Rattus norvegicus Rfx5, Protein Rfx5

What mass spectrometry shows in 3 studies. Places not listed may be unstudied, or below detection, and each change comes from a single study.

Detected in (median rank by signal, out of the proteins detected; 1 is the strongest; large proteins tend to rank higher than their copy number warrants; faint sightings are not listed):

cultured neuronal cells	#1600 of 6300 (1 study)
neurointermediate lobe of pituitary	#4600 of 6800 (1 study)

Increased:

rat INS-1E insulinoma cells; thapsigargin 200 nM (16 h) vs untreated: 3.1× (n=2)
rat INS-1E insulinoma cells; thapsigargin 200 nM (24 h) vs untreated: 2.5× (n=2)